Title: Saccharomyces cerevisiae GYL1 (Probable GTPase-activating protein GYL1)

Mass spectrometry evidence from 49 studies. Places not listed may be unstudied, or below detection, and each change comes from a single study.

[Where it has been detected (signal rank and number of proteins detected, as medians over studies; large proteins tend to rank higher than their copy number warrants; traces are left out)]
  cultured cells; no. 2000 of 3600 (42 studies, middle half 1600 to 2300)

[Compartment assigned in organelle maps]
  cytosol; yeast cells

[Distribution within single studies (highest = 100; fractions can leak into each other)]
  fractions of cultured cells: ER membranes, Rtn1 immunoisolation 100, crude membranes 36, whole 32, carbonate-washed membranes 31

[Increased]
  tunicamycin (4 h) vs untreated — wild-type Saccharomyces cerevisiae cells grown in SCD medium — 1.6× (n=4)
  ups1Δ vs wild type — Saccharomyces cerevisiae cells grown in synthetic complete glucose medium — 1.5× (n=4)
  42 °C for 60 min vs 25 °C, Hsf1-depleted Msn2/4-deleted cells — Saccharomyces cerevisiae cells — quantified only in Mutant pellet 42C (n=3)
  42 °C for 30 min vs 25 °C, Hsf1-depleted Msn2/4-deleted cells — Saccharomyces cerevisiae anchor-away strain cells — 2.6× (n=3)
  2 ug/ml tunicamycin (3 h) vs untreated — whole-cell homogenate of Saccharomyces cerevisiae (strain SSY122) cells grown in SCD medium — 1.7× (n=3)

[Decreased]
  Zeocin vs untreated, in arp8 deletion cells — whole-cell extract of alpha-factor G1-arrested Saccharomyces cerevisiae cells — 1.3× (n=3)

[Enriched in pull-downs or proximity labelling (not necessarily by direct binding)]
  HA-PUB1 mutant N pull-down vs background control pull-down — anti-HA pull-downs from Saccharomyces cerevisiae cell lysates — 2.4× (n=5)
  His-Hsc82 pull-down vs untagged strain pull-down — cobalt-affinity pull-downs from UV-irradiated Saccharomyces cerevisiae W303 cells — quantified only in His-Hsc82 WT (n=3)
  Mcm4-GFP pull-down vs untagged control, both with MMS — GFP-trap pull-downs from Saccharomyces cerevisiae W303 cells — quantified only in Mcm4-GFP, MMS (n=3)

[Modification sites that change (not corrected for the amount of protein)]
  S124 phosphorylation (Q04322): nitrogen starvation vs exponential growth, wild type — Saccharomyces cerevisiae wild-type cells grown in synthetic dextrose complete medium — 2.1× higher (n=6)
  S139 phosphorylation (Q04322): rapamycin for 1 h vs untreated, in npr1 deletion cells — Saccharomyces cerevisiae cells grown in synthetic dextrose complete medium — 1.6× higher (n=3)
  S78 phosphorylation (Q04322): nitrogen starvation vs exponential growth, wild type — Saccharomyces cerevisiae wild-type cells grown in synthetic dextrose complete medium — 1.6× higher (n=6)
  S95 phosphorylation (Q04322): rapamycin for 1 h vs untreated, in npr1 deletion cells — Saccharomyces cerevisiae cells grown in synthetic dextrose complete medium — 1.5× higher (n=3)
  T17 phosphorylation (Q04322): 8 days of starvation vs exponential growth, both untreated — Saccharomyces cerevisiae cells grown in SD medium — 11× higher (n=3)
  T17 phosphorylation (Q04322): nitrogen starvation vs exponential growth, wild type — Saccharomyces cerevisiae wild-type cells grown in synthetic dextrose complete medium — 2.6× lower (n=6)
  T185 phosphorylation (Q04322): nitrogen starvation vs exponential growth, wild type — Saccharomyces cerevisiae wild-type cells grown in synthetic dextrose complete medium — 1.5× lower (n=6)